== UPP1 – Uridine phosphorylase, Bos taurus [F1N0Y0] ==

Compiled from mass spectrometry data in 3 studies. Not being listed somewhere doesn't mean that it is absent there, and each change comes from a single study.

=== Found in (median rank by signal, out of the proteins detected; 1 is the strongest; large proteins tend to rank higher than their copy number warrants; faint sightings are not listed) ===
* myoblasts	rank 720 of 4800 (1 study)
* rumen epithelium	rank 1100 of 3000 (1 study)
* kidney	rank 2600 of 5200 (1 study)